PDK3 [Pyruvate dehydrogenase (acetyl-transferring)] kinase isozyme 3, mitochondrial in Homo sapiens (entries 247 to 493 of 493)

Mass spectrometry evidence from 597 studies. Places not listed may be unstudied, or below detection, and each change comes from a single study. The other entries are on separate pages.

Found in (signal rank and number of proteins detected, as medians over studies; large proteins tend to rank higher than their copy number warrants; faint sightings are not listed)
- DAOY cells [no. 3400 of 7000 (1 study)]
- skull bone marrow [no. 2700 of 4300 (1 study)]
- stem cell-derived cardiomyocyte aggregates [no. 2600 of 4000 (1 study)]
- A375R cells [no. 3100 of 5600 (1 study)]
- skin [no. 3000 of 5200 (3 studies, 2000 to 3300)]
- cerebral organoids [no. 3300 of 6500 (6 studies, 1900 to 5000)]
- SH-SY5Y cells [no. 3900 of 9000 (6 studies, 1900 to 5800)]
- acute myeloid leukemia cells [no. 2700 of 4300 (1 study)]
- SK-N-BE(2) cells [no. 3400 of 6600 (2 studies, 3000 to 3800)]
- MV4-11 cells [no. 3800 of 8400 (2 studies, 2800 to 4800)]
- iPSC-derived midbrain progenitor cells [no. 3400 of 6700 (1 study)]
- tonsil [no. 3000 of 5000 (1 study)]
- Jurkat cells [no. 3600 of 7500 (9 studies, middle half 3400 to 4300)]
- NCI-H1975 cells [no. 3700 of 7900 (1 study)]
- occipital cortex [no. 2600 of 3800 (1 study)]
- pheochromocytoma cells [no. 2500 of 3600 (1 study)]
- pancreatic cancer cells [no. 3300 of 6300 (3 studies, 2400 to 4000)]
- adrenal gland [no. 3500 of 6900 (2 studies, 3400 to 3600)]
- temporal lobe [no. 2600 of 3800 (1 study)]
- glioblastoma cells [no. 3600 of 7200 (3 studies, 3300 to 6600)]
- Merkel cell carcinoma xenograft tumor (Homo sapiens with Mus musculus) [no. 4400 of 11000 (1 study)]
- medulloblastoma [no. 3900 of 8200 (1 study)]
- MUTZ-3 cells [no. 2800 of 4200 (1 study)]
- medulloblastoma tumor [no. 4000 of 8300 (1 study)]
- HCC1937 cells [no. 2800 of 4100 (1 study)]
- T cells [no. 2900 of 4400 (5 studies, 1300 to 3600)]
- CD34+ hematopoietic stem/progenitor cells [no. 3700 of 7000 (1 study)]
- LS174T cells [no. 3400 of 6000 (1 study)]
- pancreatic stroma [no. 3200 of 5300 (1 study)]
- MEG-01 cells [no. 3800 of 7300 (2 studies, 2700 to 4800)]
- D283 Med cells [no. 4300 of 9600 (1 study)]
- PEO1 cells [no. 3500 of 6300 (1 study)]
- iPSC-derived cortical neurons [no. 3300 of 5500 (2 studies, 3000 to 3600)]
- MDA-MB-231 cells [no. 3500 of 6300 (8 studies, middle half 2300 to 4200)]
- double-positive cells [no. 3400 of 5800 (1 study)]
- monocyte-derived macrophages [no. 3400 of 5800 (5 studies, 2900 to 4700)]
- iPSC-derived neural cells [no. 4100 of 8300 (1 study)]
- A549 cells (Homo sapiens with Influenza A virus) [no. 4200 of 8800 (2 studies, 3300 to 5100)]
- liver [no. 3200 of 5200 (6 studies, 1800 to 4000)]
- foreskin fibroblasts [no. 4300 of 9000 (1 study)]
- cardiac organoids [no. 3200 of 5000 (2 studies, 2000 to 4300)]
- gastric cancer cell lines [no. 3900 of 7500 (1 study)]
- anterior lens capsule [no. 3400 of 5500 (1 study)]
- iPSC-derived dopaminergic neurons [no. 4300 of 8800 (1 study)]
- neurons [no. 3500 of 5800 (1 study)]
- SW620 cells [no. 3800 of 6800 (3 studies, 2700 to 4300)]
- cultured cancer cells [no. 4200 of 8300 (1 study)]
- K562 cells [no. 4100 of 7700 (2 studies, 3400 to 4800)]
- AML blasts [no. 3500 of 5800 (2 studies, 3000 to 4100)]
- iPSC-derived astrocytes (Homo sapiens with JC polyomavirus) [no. 4100 of 7600 (1 study)]
- Calu-3 cells (Homo sapiens with Severe acute respiratory syndrome coronavirus 2) [no. 4000 of 7400 (3 studies, 2000 to 4200)]
- RKO cells [no. 3900 of 7000 (3 studies, 2900 to 4100)]
- MM.1S cells [no. 3700 of 6100 (6 studies, 1800 to 4200)]
- GAMG cells [no. 3900 of 7000 (2 studies, 3900 to 4000)]
- OECM-1 cells [no. 3900 of 6700 (1 study)]
- A431 cells [no. 4200 of 8000 (2 studies, 3300 to 5200)]
- iPSC-derived cardiac cells [no. 3900 of 6800 (1 study)]
- SaOS-2 cells [no. 3500 of 5400 (2 studies, 2300 to 4600)]
- U2OS cells [no. 4400 of 8700 (3 studies, 1200 to 4900)]
- cortical organoids [no. 3700 of 6100 (1 study)]
- Ewing sarcoma cells [no. 4100 of 7300 (1 study)]
- RC-K8 cells [no. 4300 of 7800 (1 study)]
- TT cells [no. 4400 of 8100 (1 study)]
- synovial membrane [no. 4100 of 7000 (1 study)]
- Huh7 cells [no. 4200 of 7600 (7 studies, 1900 to 5200)]
- A375 cells [no. 4100 of 7100 (4 studies, 3100 to 4800)]
- blastocyst [no. 3700 of 5800 (1 study)]
- Caco-2 cells (Homo sapiens with Severe acute respiratory syndrome coronavirus 2) [no. 3600 of 5200 (1 study)]
- Flp-In 293 cells [no. 4300 of 7700 (1 study)]
- THP-1 macrophages (Homo sapiens with Vaccinia virus) [no. 4200 of 7200 (1 study)]
- NALM-6 cells [no. 4500 of 8100 (1 study)]
- Ewing sarcoma xenograft tumors (Homo sapiens with Mus musculus) [no. 3700 of 5600 (1 study)]
- trophectoderm-like cells [no. 4700 of 8600 (1 study)]
- THP-1 macrophages [no. 3800 of 5500 (3 studies, 3700 to 4400)]
- A549-hACE2 cells [no. 4200 of 6700 (1 study)]
- Calu-3 cells [no. 4400 of 7400 (2 studies, 3900 to 4900)]
- MEL202 R625G-DEG cells [no. 4600 of 7900 (1 study)]
- OCI-Ly1 cells [no. 4600 of 7900 (1 study)]
- HMC3 cells [no. 4600 of 8100 (2 studies, 4300 to 5000)]
- DLD-1 cells [no. 4600 of 7800 (4 studies, 2100 to 4900)]
- GSC456 glioblastoma stem cells [no. 4300 of 7000 (1 study)]
- Ishikawa cells [no. 4300 of 6800 (1 study)]
- A549 cells [no. 4400 of 7200 (9 studies, middle half 3900 to 5000)]
- liver spheroids [no. 4000 of 5900 (1 study)]
- TEX cells [no. 4300 of 6800 (1 study)]
- A549-hACE2 cells (Homo sapiens with Severe acute respiratory syndrome coronavirus 2) [no. 4300 of 6700 (1 study)]
- ME-1 cells [no. 4000 of 5800 (1 study)]
- ovarian tumor [no. 4500 of 7300 (3 studies, 3700 to 5400)]
- OV231 cells [no. 4500 of 7200 (1 study)]
- NB1 cells [no. 4900 of 8300 (2 studies, 4700 to 5100)]
- MCF10A cells [no. 4600 of 7300 (4 studies, 1600 to 5300)]
- HepG2 cells [no. 4700 of 7800 (12 studies, middle half 3600 to 5100)]
- umbilical vein endothelial cells [no. 4300 of 6500 (1 study)]
- SK-MEL-2 cells [no. 4800 of 8000 (1 study)]
- renal proximal tubular epithelial cells [no. 4700 of 7500 (1 study)]
- SW480 cells [no. 4800 of 7900 (5 studies, 2300 to 4900)]
- KBM-7 cells [no. 4700 of 7500 (1 study)]
- MOLT-4 cells [no. 4300 of 6100 (1 study)]
- urothelial cells [no. 4800 of 7500 (1 study)]
- MIA PaCa-2 cells [no. 4900 of 7800 (2 studies, 4100 to 5600)]
- NCI-H2030 cells [no. 5000 of 7900 (1 study)]
- A549 cells (Homo sapiens with Simian adenovirus Y25 with Severe acute respiratory syndrome coronavirus 2) [no. 4500 of 6400 (1 study)]
- urothelial cells (Homo sapiens with BK polyomavirus) [no. 4900 of 7500 (1 study)]
- renal proximal tubular epithelial cells (Homo sapiens with BK polyomavirus) [no. 4900 of 7500 (1 study)]
- SU.86.86 cells [no. 5000 of 7900 (1 study)]
- HCT116 cells [no. 5200 of 8500 (6 studies, 3000 to 6400)]
- A2780 cells [no. 5000 of 7600 (2 studies, 4900 to 5100)]
- NCI-H929 cells [no. 5300 of 8500 (1 study)]
- iPSC-derived neuronal cells [no. 5100 of 7600 (1 study)]
- H1299 cells [no. 5100 of 7500 (2 studies, 4800 to 5300)]
- lentoid bodies [no. 5600 of 8700 (1 study)]
- SK-MEL-147 cells [no. 5500 of 8000 (1 study)]
- JJN-3 cells [no. 5900 of 8400 (1 study)]
- SNU-C5 cells (Homo sapiens with Escherichia coli) [no. 6300 of 9100 (1 study)]
- head and neck squamous cell carcinoma tumor [no. 6300 of 9200 (1 study)]
- 1321N1 cells [no. 7300 of 11000 (1 study)]

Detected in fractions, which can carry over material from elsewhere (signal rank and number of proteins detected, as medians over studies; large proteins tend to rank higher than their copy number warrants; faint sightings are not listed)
- HEK293T cells, mitoribosomes [no. 140 of 580 (1 study)]
- cerebral cortex, synaptoneurosomes [no. 620 of 5400 (1 study)]
- HEK293 cells, mitochondria [no. 620 of 4800 (4 studies, 250 to 1400)]
- angular gyrus, sarkosyl-insoluble fraction [no. 870 of 7500 (1 study)]
- HEK293T cells, mitochondria [no. 610 of 2700 (2 studies, 540 to 680)]
- brain, sarkosyl-insoluble fraction [no. 620 of 2500 (1 study)]
- LAPC-4 cells, extracellular vesicles [no. 940 of 5600 (1 study)]
- angular gyrus, Sarkosyl-soluble fraction [no. 890 of 4000 (1 study)]
- induced pluripotent stem cells, mitochondria-enriched membranes [no. 850 of 3300 (1 study)]
- PC-3 cells, membranes [no. 1300 of 4600 (1 study)]

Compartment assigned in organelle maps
- mitochondrion [U2OS cells, NCI-H1975 cells, NCI-H2009 cells, Flp-In 293 cells, HEK293 cells, THP-1 cells, iNeurons]

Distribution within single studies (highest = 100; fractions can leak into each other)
- skin cancer cell lines 100, central nervous system cancer cell lines 84, biliary tract cancer cell lines 79, large intestine cancer cell lines 75, down to autonomic ganglia cancer cell lines 38
- HCC1187 cells 100, HCC1569 cells 88, HCC70 cells 87, MCF7 cells 70, down to SK-BR-3 cells 39
- HCC2157 cells 100, MDA-MB-453 cells 42, MDA-MB-468 cells 42, SUM185PE cells 33, down to HCC1937 cells 28
- Kupffer cells 100, hepatocytes 5, hepatic stellate cells 2, liver sinusoidal endothelial cells 1
- embryoid bodies 100, embryonic stem cells 100, foreskin fibroblasts 38
- embryonic stem cells 100, embryoid bodies 73, foreskin fibroblasts 31
- SK-MEL-1 cells 100, SH-4 cells 53, SK-MEL-3 cells 29, RPMI-7951 cells 24, down to A375 cells 22
- TMD5 cells 100, COG-LL-356h cells 85, Kasumi-10 cells 79, BE-13 cells 79, down to REH cells 32
- KYSE-270 cells 100, COR-L24 cells 99, TT cells 38, SU.86.86 cells 21
- induced pluripotent stem cells 100, HUVEC 21, iPSC-derived endothelial cells 5
- stromal vascular fraction 100, white adipose tissue 29
- HEK293T cells 100, HCT116 cells 38, U2OS cells 35, RPE1 cells 15
- SNU-182 cells 100, PLC/PRF/5 cells 97, SNU-387 cells 60, Huh7 cells 31, down to HuH-1 cells 4
- NCI-H1975 cells 100, Jurkat cells 96, MCF7 cells 91, SK-MEL-2 cells 54, down to BLM cells 20
- SNU-182 cells 100, PLC/PRF/5 cells 98, SNU-387 cells 59, Huh7 cells 32, down to PH5CH-LTm cells 3
- fractions of HEK293T cells: whole 100, microsomes 27, SEC61b-positive ER membrane vesicles 27
- fractions of MDA-MB-231 cells: large extracellular vesicles 100, motile vesicles 53, blebbisomes 15, small extracellular vesicles 4

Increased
- 22Rv1 prostate cancer cells vs benign RWPE-1 cells, both in MEM [human 22Rv1 prostate cancer cells vs human RWPE-1 benign prostate epithelial cells]: 1.9x (n=3)
- adrenocortical tumour vs normal adrenal tissue [adrenal gland tissue from children]: 1.8x (n=32)
- HIV-1 and SARS-CoV-2 co-infection vs mock [primary human brain astrocytes cultured from healthy cortical tissue]: 1.5x (n=3)
- 5 µM FRB56 vs untreated [patient-derived GNS166 glioma stem cells cultured as adherent neural stem cell cultures]: 1.5x (n=4)
- MRPS27 knockout vs wild type [human HEK293 cells]: 1.9x (n=4)
- RSL3 vs vehicle (DMSO) [human HT-1080 fibrosarcoma cells]: 1.4x (n=3)
- iPSC 201B7 vs parental dermal fibroblasts [human induced pluripotent stem cells 201B7 vs human dermal fibroblasts HDF1388 in culture]: quantified only in iPSC (n=3)
- day 60 vs day 5 of maturation, wild type [human iPSC-derived cardiomyocytes]: 4.5x (n=3)
- day 60 vs day 5 of maturation, cTnC D65A mutant [human iPSC-derived cardiomyocytes]: 3x (n=3)
- day 13 of differentiation vs day 0 iPSCs [human Ff-I01 iPSCs differentiated into hepatocyte-like cells in 2D culture]: 1.6x (n=3)
- day 17 of differentiation vs day 0 iPSCs [human Ff-I01 iPSCs differentiated into hepatocyte-like cells in 2D culture]: 1.6x (n=2)
- activation for 18 h vs unstimulated [human Jurkat T cells]: 1.6x (n=3)
- pitavastatin (24 h) vs DMSO, in LacZ-expressing cells [chronically BRAF-inhibitor adapted human K029A melanoma cells]: 1.4x (n=3)
- LNCaP prostate cancer cells vs benign RWPE-1 cells, both in MEM [human LNCaP prostate cancer cells vs human RWPE-1 benign prostate epithelial cells]: 4.2x (n=3)
- day 15 of differentiation vs day 0, wild type [human LUHMES cells differentiated towards neurons in culture]: 1.8x (n=3)
- tamoxifen-resistant (TAMR) cells with 4-hydroxytamoxifen vs parental cells in normal medium [human MCF7 breast cancer cells]: 1.5x (n=3)
- palbociclib (7 days) vs DMSO, in serum-containing medium [human MDA-MB-231 breast cancer cells]: 1.3x (n=2)
- CPYPP (10 µM, 24 h) vs untreated [human MDA-MB-435 cells]: 1.6x (n=2)
- RMC-7977 (168 h) vs DMSO [human PANC-1 pancreatic cancer cells]: 1.5x (n=3)
- 5 uM brequinar (24 h) vs DMSO [human PaTu-8902 pancreatic cancer cells]: 1.3x (n=3)
- 500 nM brequinar (7 days) vs DMSO [human PaTu-8902 pancreatic cancer cells]: 1.8x (n=3)
- 5 uM brequinar (7 days) vs DMSO [human PaTu-8902 pancreatic cancer cells]: 1.6x (n=3)
- 5 uM brequinar (24 h) vs DMSO [human PaTu-8988T pancreatic cancer cells]: 1.5x (n=3)
- PC3 prostate cancer cells vs benign RWPE-1 cells, both in MEM [human PC3 prostate cancer cells vs human RWPE-1 benign prostate epithelial cells]: 2.3x (n=3)
- rosiglitazone vs DMSO (8 days) [in vitro differentiated human SGBS adipocytes]: 2.2x (n=3)
- 10 µM TBBPS vs DMSO (8 days) [in vitro differentiated human SGBS adipocytes]: 1.7x (n=4)
- 10 µM TCBPS vs DMSO (8 days) [in vitro differentiated human SGBS adipocytes]: 1.6x (n=4)
- retinoic acid in 10% FBS for 6 days vs undifferentiated [human SH-SY5Y neuroblastoma cells]: 2.9x (n=3)
- differentiation for 10 days vs undifferentiated, wild type [human SH-SY5Y neuroblastoma cells]: 2.3x (n=3)
- FB23-2 (8 µM, 24 h) vs DMSO [patient-derived SU-DIPGXIII diffuse midline glioma cells]: 2.3x (n=3)
- MVA infection (12 h) vs mock-infected (12 h) [PMA-differentiated human THP-1 macrophages]: 1.4x (n=2)

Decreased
- CR-1-31-B (10 nM, 36 h) vs DMSO [human A375 melanoma cells]: 1.7x (n=4)
- CR-1-31-B (10 nM, 36 h) vs DMSO [BRAF-inhibitor-resistant human A375R melanoma cells selected with PLX4032]: quantified only in A375R DMSO (n=4)
- IFN-beta deltaS13 10x vs mock [human A549 lung epithelial cells carrying an ISG15-promoter Renilla reporter (AIR cells)]: 1.5x (n=3)
- TGS1 knockdown vs control shRNA [human acute myeloid leukaemia cells]: 1.6x (n=3)
- LPS (24 h) vs untreated [differentiated polarized monolayers of human ARPE-19 cells]: 1.3x (n=3)
- EBV infection (2 days) vs uninfected [primary B cells isolated from human peripheral blood and cultured]: 1.7x (n=3)
- EBV infection (4 days) vs uninfected [primary B cells isolated from human peripheral blood and cultured]: 1.6x (n=3)
- ancestral SARS-CoV-2 (7 days) vs UV-inactivated ancestral virus [human Calu-3 lung adenocarcinoma cells]: 1.4x (n=3)
- ancestral SARS-CoV-2 (7 days) vs not infected [human Calu-3 lung adenocarcinoma cells]: 1.4x (n=3)
- alpha variant SARS-CoV-2 (7 days) vs not infected [human Calu-3 lung adenocarcinoma cells]: 1.4x (n=3)
- IMT1 (48 h) vs untreated [cultured human cancer cells]: 1.4x (n=5)
- IMT1 (96 h) vs untreated [cultured human cancer cells]: 1.8x (n=5)
- hESC-macrophage engraftment vs no macrophages, day 3 [engineered cardiac microtissues from human embryonic stem cell-derived cardiomyocytes and fibroblasts]: 1.5x (n=7)
- development group (neonates and infants) vs children and adults [brain microvessels isolated from post-mortem human cortex]: 5.1x (n=10)
- day 25 vs day 0 of differentiation [human cerebral organoids derived from stem cells]: 1.4x (n=4)
- day 43 vs day 0 of differentiation [human cerebral organoids derived from stem cells]: 1.5x (n=4)
- day 70 vs day 0 of differentiation [human cerebral organoids derived from stem cells]: 1.7x (n=4)
- day 120 vs day 0 of differentiation [human cerebral organoids derived from stem cells]: 1.8x (n=4)
- covalent PIN1 inhibitor CL41 vs DMSO [cultured human cells]: 1.3x (n=2)
- embryoid body differentiation vs undifferentiated stem cells [embryoid bodies differentiated from human HS980 embryonic stem cells vs human HS980 embryonic stem cells]: 1.4x (n=3)
- DAP5 shRNA knockdown vs non-targeting shRNA [human H9 embryonic stem cells grown on Matrigel after passage on mouse feeder fibroblasts]: 1.6x (n=4)
- C9ORF72 frontotemporal dementia vs control [synaptosomes from postmortem human frontal cortex]: 1.6x (n=10)
- auxin-induced UPF1 depletion (15 h) vs DMSO [human HCT116 cells with auxin-inducible degron-tagged UPF1]: 1.6x (n=5)
- auxin-induced UPF1 depletion (18 h) vs DMSO [human HCT116 cells with auxin-inducible degron-tagged UPF1]: 1.5x (n=5)
- auxin-induced UPF1 depletion (24 h) vs DMSO [human HCT116 cells with auxin-inducible degron-tagged UPF1]: 2.8x (n=4)
- lesional vs non-lesional skin of psoriasis patients [laser-microdissected inner epidermis (excluding stratum corneum) of human skin biopsies]: 1.6x (n=8)
- iPSC-derived endothelial cells (day 21) vs undifferentiated iPSCs [human iPSC-derived endothelial cells vs human induced pluripotent stem cells]: 20x (n=3)
- day 17 of differentiation vs day 0 [human induced pluripotent stem cells differentiated into keratinocytes in culture]: 3.6x (n=5)
- day 28 of neuronal differentiation vs undifferentiated iPSCs [human KOLF2.1J iPSCs differentiated into neurons in culture]: 1.6x (n=5)
- day 7 of differentiation vs day 0 iPSCs [human Ff-I01 iPSCs differentiated into hepatocyte-like cells in 2D culture]: 1.4x (n=3)
- chronic BRAF-inhibitor resistant vs parental, both DMSO-treated [human K029A melanoma cells]: 4x (n=3)
- day 34 vs day 22 of differentiation [kidney organoids differentiated from human induced pluripotent stem cells]: 2.9x (n=3)
- MALAT1 knockdown vs negative control [human LM3 hepatocellular carcinoma cells]: 2x (n=3)
- FGF2 (24 h) vs control [human MCF-7 breast cancer cells]: 1.9x (n=3)
- ruxolitinib vs untreated, both in hypoxia (1% O2) [mitochondria isolated from human MCF-7 cells]: 3x
- 48 h after enzymatic dissociation vs undissociated monolayer [human induced pluripotent stem cell-derived retinal pigment epithelium monolayers]: 1.4x (n=3)
- ELX/TEZ/IVA treatment vs baseline before treatment [sputum of people with cystic fibrosis]: 1.6x (n=23)
- MZ1-resistant vs parental [human SUM159 breast cancer cells]: 2.3x (n=4)
- SW620 vs SW480 cells [human SW620 colorectal adenocarcinoma cells vs human SW480 colorectal adenocarcinoma cells]: 1.3x (n=3)
- semantic dementia vs non-demented controls [laser-microdissected grey matter of temporal cortex from human post-mortem brain]: 1.5x (n=22)
- early-onset Alzheimer's disease vs age-matched cognitively unimpaired younger controls [post-mortem middle temporal lobe grey matter from human donors]: 1.5x (n=11)
- reconditioning with whole blood vs decellularized [tissue-engineered human veins]: 1.4x (n=15)

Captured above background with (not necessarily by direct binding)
- PHB2-BirA*-Flag pull-down vs BirA*-Flag alone [streptavidin pull-downs from human cultured cells expressing BirA*-Flag fusions]: 3.4x (n=3)
- RPAP3 BioID vs EGFP BioID, with FBS [streptavidin pull-downs of BioID-labelled proteins from human Flp-In T-REx 293 cells]: 2x (n=3)
- UXT BioID vs EGFP BioID, with FBS [streptavidin pull-downs of BioID-labelled proteins from human Flp-In T-REx 293 cells]: 2x (n=3)
- wild-type GCase pull-down vs empty vector control [anti-FLAG pull-downs from human Flp-In T-REx HEK293 cells inducibly expressing V5-FLAG-tagged GCase or empty vector]: 10x (n=2)
- E326K GCase pull-down vs empty vector control [anti-FLAG pull-downs from human Flp-In T-REx HEK293 cells inducibly expressing V5-FLAG-tagged GCase or empty vector]: 6.9x (n=2)
- L444P GCase pull-down vs empty vector control [anti-FLAG pull-downs from human Flp-In T-REx HEK293 cells inducibly expressing V5-FLAG-tagged GCase or empty vector]: 5.4x (n=2)
- MTS-APEX2 labelling pull-down vs negative control [streptavidin pull-downs of biotin-labelled proteins from human HEK293 cells expressing mitochondrial matrix-targeted APEX2]: 18x (n=3)
- anti-SSBP1 antibody vs control IgG [antibody-guided proximity-labeling pull-downs from human HEK293T cells]: 6.8x (n=3)
- anti-TOMM20 antibody vs control IgG [antibody-guided proximity-labeling pull-downs from human HEK293T cells]: 12x (n=3)
- HA-NS1 (F103/M106, G184) pull-down vs untransfected control [anti-HA pull-downs from human HEK293T cells]: 5.3x (n=4)
- Af1521 beads vs empty beads, with wild-type PARP14 expressed [Af1521 macrodomain pull-downs from human HEK293T cells expressing YFP-PARP14 vs empty control-bead pull-downs from human HEK293T cells expressing YFP-PARP14]: quantified only in WT Af1521 (n=5, technical repeats)

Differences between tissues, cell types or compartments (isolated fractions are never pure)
- density fraction 7 (mitochondria-enriched EVs) vs fraction 4 (endo-lysosomal-enriched EVs) [extracellular vesicles isolated by density gradient from postmortem brain tissue of individuals with Alzheimer's disease]: 5x higher (n=8)
- density fraction 8 vs fraction 1 [extracellular vesicles isolated by density gradient from postmortem brain tissue of individuals with Alzheimer's disease]: 5.7x higher (n=5)
- membrane/organelle fraction vs cytosol, resting cells [Homo sapiens CD4+ T cells]: 3x higher (n=3)
- embryonic stem cells vs foreskin fibroblasts [Homo sapiens]: quantified only in hESCs (n=3)
- foreskin fibroblasts vs H9 embryonic stem cells [Homo sapiens]: 2.6x lower (n=3)
- foreskin fibroblasts vs HS980 embryonic stem cells [Homo sapiens]: 3.2x lower (n=3)
- HCT116 vs HCT15 cells, both with BSA vehicle [Homo sapiens]: 1.6x lower (n=6)
- nuclear fraction vs cytoplasmic fraction [Homo sapiens HEK293F cells]: 3.5x lower (n=4)
- microsomes vs cell lysate [human HEK293T cells expressing cleavable epitope-tagged SEC61b]: 3.7x lower (n=3)
- HUVECs vs iPSCs [Homo sapiens]: 4.6x lower (n=3)
- hiPS cells vs HEK293 cells, both carrying inducible KRAB-dCas9 [Homo sapiens]: 4.1x higher (n=3)
- MoVes vs small EVs [extracellular vesicles from human MDA-MB-231 breast cancer cells]: 12x higher (n=3)
- hSYN1::dTomato+ neurons vs SOX2::EGFP+ progenitors at day 40 [Homo sapiens]: 1.4x lower (n=3)
- hSYN1::dTomato+ neurons vs SOX2::EGFP+ progenitors at day 60 [Homo sapiens]: 1.7x lower (n=3)
- islets vs exocrine tissue, non-pregnant [Homo sapiens]: 2.1x higher (n=6)
- fibroblast-like synoviocytes vs mesenchymal stromal cells [Homo sapiens]: 6.3x higher (n=5)
- whole adipose tissue vs stromal vascular fraction [Homo sapiens]: 3.3x lower (n=7)
- white matter vs cortex in control brain [laser-microdissected formalin-fixed post-mortem human brain tissue]: 2.6x lower (n=3)

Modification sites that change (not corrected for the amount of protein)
- K43 acetylation (Q15120): KANSL2 knockout vs wild type [human JJN3 multiple myeloma cells]: 3.6x lower (n=4)